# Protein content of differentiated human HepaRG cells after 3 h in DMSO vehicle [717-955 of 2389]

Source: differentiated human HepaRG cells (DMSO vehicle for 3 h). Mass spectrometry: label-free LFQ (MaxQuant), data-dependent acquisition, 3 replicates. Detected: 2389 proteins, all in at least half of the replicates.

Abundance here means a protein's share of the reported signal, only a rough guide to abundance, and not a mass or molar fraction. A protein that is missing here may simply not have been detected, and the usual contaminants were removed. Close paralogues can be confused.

| rank | gene | accession | amount (ppm) |
| --- | --- | --- | --- |
| 717 | LDHD | Q86WU2 | 240 |
| 718 | ATP5MJ | P56378 | 240 |
| 719 | PRDX4 | Q13162 | 240 |
| 720 | RNH1 | P13489 | 240 |
| 721 | LACTB | P83111 | 230 |
| 722 | TAF15 | Q92804 | 230 |
| 723 | EZR | P15311 | 230 |
| 724 | HNRNPH1 | P31943 | 230 |
| 725 | ABRACL | Q9P1F3 | 230 |
| 726 | MICOS13 | Q5XKP0 | 230 |
| 727 | RAB11B | Q15907 | 230 |
| 728 | NAP1L1 | P55209 | 230 |
| 729 | RHOA | P61586 | 230 |
| 730 | PIPOX | Q9P0Z9 | 230 |
| 731 | PKLR | P30613 | 230 |
| 732 | CPOX | P36551 | 230 |
| 733 | RPN2 | P04844 | 230 |
| 734 | MAT2B | Q9NZL9 | 230 |
| 735 | HLA-C | P10321 | 230 |
| 736 | STBD1 | O95210 | 230 |
| 737 | RDX | P35241 | 230 |
| 738 | BTF3L4 | Q96K17 | 230 |
| 739 | CAPZA2 | P47755 | 230 |
| 740 | PSMC6 | P62333 | 220 |
| 741 | KGD4 | P82909 | 220 |
| 742 | SLC25A24 | Q6NUK1 | 220 |
| 743 | NDUFA2 | O43678 | 220 |
| 744 | SSR1 | P43307 | 220 |
| 745 | NUDC | Q9Y266 | 220 |
| 746 | COPA | P53621 | 220 |
| 747 | PDCD6IP | Q8WUM4 | 220 |
| 748 | RNPEP | Q9H4A4 | 220 |
| 749 | GARS1 | P41250 | 220 |
| 750 | SUCLA2 | Q9P2R7 | 220 |
| 751 | PGRMC2 | O15173 | 220 |
| 752 | TFG | Q92734 | 220 |
| 753 | TOMM70 | O94826 | 220 |
| 754 | BSG | P35613 | 220 |
| 755 | RTRAF | Q9Y224 | 220 |
| 756 | TMEM109 | Q9BVC6 | 220 |
| 757 | FIS1 | Q9Y3D6 | 220 |
| 758 | MRPS9 | P82933 | 220 |
| 759 | CTSC | P53634 | 220 |
| 760 | HDHD3 | Q9BSH5 | 220 |
| 761 | MPC2 | O95563 | 220 |
| 762 | NUCB1 | Q02818 | 220 |
| 763 | STARD10 | Q9Y365 | 220 |
| 764 | EIF4B | P23588 | 220 |
| 765 | TMEM205 | Q6UW68 | 220 |
| 766 | BPHL | Q86WA6 | 220 |
| 767 | MTARC2 | Q969Z3 | 220 |
| 768 | NDUFB6 | O95139 | 220 |
| 769 | RAD23A | P54725 | 220 |
| 770 | CPNE3 | O75131 | 220 |
| 771 | HNRNPD | Q14103 | 220 |
| 772 | CPPED1 | Q9BRF8 | 220 |
| 773 | CALU | O43852 | 220 |
| 774 | IQGAP2 | Q13576 | 220 |
| 775 | STIP1 | P31948 | 210 |
| 776 | HMGCS1 | Q01581 | 210 |
| 777 | PSMB2 | P49721 | 210 |
| 778 | CAPN1 | P07384 | 210 |
| 779 | ANXA11 | P50995 | 210 |
| 780 | NUTF2 | P61970 | 210 |
| 781 | CRK | P46108 | 210 |
| 782 | ANXA7 | P20073 | 210 |
| 783 | SRSF1 | Q07955 | 210 |
| 784 | CTSL | P07711 | 210 |
| 785 | GSS | P48637 | 210 |
| 786 | NAXE | Q8NCW5 | 210 |
| 787 | TPD52L2 | O43399 | 210 |
| 788 | TIMM9 | Q9Y5J7 | 210 |
| 789 | MAPK1 | P28482 | 210 |
| 790 | ARPC5 | O15511 | 210 |
| 791 | PCYT2 | Q99447 | 210 |
| 792 | EIF2S1 | P05198 | 210 |
| 793 | RAC1/RAC3 | P63000 | 210 |
| 794 | RBM25 | P49756 | 210 |
| 795 | SURF4 | O15260 | 210 |
| 796 | OLA1 | Q9NTK5 | 210 |
| 797 | RALA/RALB | P11233 | 200 |
| 798 | NDUFV1 | P49821 | 200 |
| 799 | EIF3I | Q13347 | 200 |
| 800 | CYB5R1 | Q9UHQ9 | 200 |
| 801 | SARS1 | P49591 | 200 |
| 802 | PIN1 | Q13526 | 200 |
| 803 | NPC2 | P61916 | 200 |
| 804 | ALDOC | P09972 | 200 |
| 805 | NEDD8 | Q15843 | 200 |
| 806 | OTUB1 | Q96FW1 | 200 |
| 807 | CYP2C8 | P10632 | 200 |
| 808 | NDUFA8 | P51970 | 200 |
| 809 | CAPN2 | P17655 | 200 |
| 810 | IDH3B | O43837 | 200 |
| 811 | GGT5 | P36269 | 200 |
| 812 | AGMAT | Q9BSE5 | 200 |
| 813 | HSD17B12 | Q53GQ0 | 200 |
| 814 | SEC61B | P60468 | 200 |
| 815 | EIF3A | Q14152 | 200 |
| 816 | SFXN3 | Q9BWM7 | 200 |
| 817 | LONP1 | P36776 | 190 |
| 818 | PSMB6 | P28072 | 190 |
| 819 | GCHFR | P30047 | 190 |
| 820 | ACAD11 | Q709F0 | 190 |
| 821 | NDUFS6 | O75380 | 190 |
| 822 | HTRA2 | O43464 | 190 |
| 823 | NDUFA13 | Q9P0J0 | 190 |
| 824 | PIR | O00625 | 190 |
| 825 | ABHD10 | Q9NUJ1 | 190 |
| 826 | PECR | Q9BY49 | 190 |
| 827 | MANF | P55145 | 190 |
| 828 | DHRS7 | Q9Y394 | 190 |
| 829 | COPG1 | Q9Y678 | 190 |
| 830 | DPP3 | Q9NY33 | 190 |
| 831 | PAPSS2 | O95340 | 190 |
| 832 | HSD17B6 | O14756 | 190 |
| 833 | ST13/ST13P4/ST13P5 | P50502 | 190 |
| 834 | DGLUCY | Q7Z3D6 | 190 |
| 835 | ACTR3 | P61158 | 190 |
| 836 | TRAP1 | Q12931 | 190 |
| 837 | ELOC | Q15369 | 190 |
| 838 | DECR2 | Q9NUI1 | 190 |
| 839 | PPL | O60437 | 190 |
| 840 | LAMTOR5 | O43504 | 190 |
| 841 | RARS1 | P54136 | 190 |
| 842 | PCMT1 | P22061 | 190 |
| 843 | ARF5 | P84085 | 190 |
| 844 | ACTN1 | P12814 | 190 |
| 845 | EIF6 | P56537 | 190 |
| 846 | CLTA | P09496 | 190 |
| 847 | FUBP1 | Q96AE4 | 190 |
| 848 | PEG10 | Q86TG7 | 190 |
| 849 | IQGAP1 | P46940 | 190 |
| 850 | CORO1B | Q9BR76 | 190 |
| 851 | CLIC4 | Q9Y696 | 180 |
| 852 | VCL | P18206 | 180 |
| 853 | PHPT1 | Q9NRX4 | 180 |
| 854 | TMED5 | Q9Y3A6 | 180 |
| 855 | AIMP1 | Q12904 | 180 |
| 856 | PSMD7 | P51665 | 180 |
| 857 | NDUFB1 | O75438 | 180 |
| 858 | NAA15 | Q9BXJ9 | 180 |
| 859 | AP3B1 | O00203 | 180 |
| 860 | DHRS4L2 | Q6PKH6 | 180 |
| 861 | ZYX | Q15942 | 180 |
| 862 | ARPC1B | O15143 | 180 |
| 863 | FUCA1 | P04066 | 180 |
| 864 | ARCN1 | P48444 | 180 |
| 865 | NIPSNAP3A | Q9UFN0 | 180 |
| 866 | NDUFB8 | O95169 | 180 |
| 867 | PSMB5 | P28074 | 180 |
| 868 | SPCS2 | Q15005 | 180 |
| 869 | PSMC4 | P43686 | 180 |
| 870 | ARF6 | P62330 | 180 |
| 871 | DDX1 | Q92499 | 180 |
| 872 | CLU | P10909 | 180 |
| 873 | HNMT | P50135 | 180 |
| 874 | PYGL | P06737 | 180 |
| 875 | NQO2 | P16083 | 180 |
| 876 | ACOT9 | Q9Y305 | 180 |
| 877 | DYNC1H1 | Q14204 | 180 |
| 878 | MRPL46 | Q9H2W6 | 180 |
| 879 | OTC | P00480 | 180 |
| 880 | NDUFS2 | O75306 | 180 |
| 881 | ACOT2 | P49753 | 170 |
| 882 | G3BP1 | Q13283 | 170 |
| 883 | PSMC1 | P62191 | 170 |
| 884 | MFGE8 | Q08431 | 170 |
| 885 | MVK | Q03426 | 170 |
| 886 | SEC31A | O94979 | 170 |
| 887 | ASPH | Q12797 | 170 |
| 888 | HDLBP | Q00341 | 170 |
| 889 | PTGR2 | Q8N8N7 | 170 |
| 890 | SUMO2/SUMO4/SUMO3 | P61956 | 170 |
| 891 | PSMC5 | P62195 | 170 |
| 892 | PTBP1 | P26599 | 170 |
| 893 | FTL | P02792 | 170 |
| 894 | COPZ1 | P61923 | 170 |
| 895 | WARS1 | P23381 | 170 |
| 896 | TSFM | P43897 | 170 |
| 897 | PLIN2 | Q99541 | 170 |
| 898 | GNB2 | P62879 | 170 |
| 899 | EIF3D | O15371 | 170 |
| 900 | GNMT | Q14749 | 170 |
| 901 | ENSA/ARPP19 | O43768 | 170 |
| 902 | MYCBP2 | O75592 | 170 |
| 903 | FBXO2 | Q9UK22 | 170 |
| 904 | CBX3 | Q13185 | 170 |
| 905 | ADHFE1 | Q8IWW8 | 170 |
| 906 | NDRG1 | Q92597 | 170 |
| 907 | OCIAD2 | Q56VL3 | 170 |
| 908 | FKBP2 | P26885 | 170 |
| 909 | SSB | P05455 | 170 |
| 910 | ARPC3 | O15145 | 170 |
| 911 | CDV3 | Q9UKY7 | 170 |
| 912 | CD44 | P16070 | 170 |
| 913 | RAB2A | P61019 | 170 |
| 914 | ME2 | P23368 | 170 |
| 915 | PSMB7 | Q99436 | 170 |
| 916 | PFKL | P17858 | 170 |
| 917 | TFAM | Q00059 | 170 |
| 918 | IMPA1 | P29218 | 170 |
| 919 | PSMD11 | O00231 | 170 |
| 920 | DNAJA1 | P31689 | 170 |
| 921 | DCTN1 | Q14203 | 170 |
| 922 | C4A | P0C0L4 | 170 |
| 923 | REEP5 | Q00765 | 170 |
| 924 | STRAP | Q9Y3F4 | 160 |
| 925 | PLGRKT | Q9HBL7 | 160 |
| 926 | SDF4 | Q9BRK5 | 160 |
| 927 | CBR4 | Q8N4T8 | 160 |
| 928 | YBX1 | P67809 | 160 |
| 929 | CMC1 | Q7Z7K0 | 160 |
| 930 | TMED4 | Q7Z7H5 | 160 |
| 931 | NDUFA6 | P56556 | 160 |
| 932 | TAPBP | O15533 | 160 |
| 933 | SLC25A20 | O43772 | 160 |
| 934 | PPP1CB | P62140 | 160 |
| 935 | NDUFB4 | O95168 | 160 |
| 936 | HNRNPF | P52597 | 160 |
| 937 | MTCH1 | Q9NZJ7 | 160 |
| 938 | MVP | Q14764 | 160 |
| 939 | CZIB | Q9NWV4 | 160 |
| 940 | AUH | Q13825 | 160 |
| 941 | NSDHL | Q15738 | 160 |
| 942 | EIF2S3/EIF2S3B | P41091 | 160 |
| 943 | PITRM1 | Q5JRX3 | 160 |
| 944 | MAP4 | P27816 | 160 |
| 945 | NDUFA10 | O95299 | 160 |
| 946 | TIMM50 | Q3ZCQ8 | 160 |
| 947 | EPRS1 | P07814 | 160 |
| 948 | STT3A | P46977 | 160 |
| 949 | PSMD6 | Q15008 | 160 |
| 950 | CFL2 | Q9Y281 | 160 |
| 951 | APOOL | Q6UXV4 | 160 |
| 952 | DYNLRB1 | Q9NP97 | 160 |
| 953 | SAR1B | Q9Y6B6 | 160 |
| 954 | ACSS3 | Q9H6R3 | 160 |
| 955 | CDC37 | Q16543 | 160 |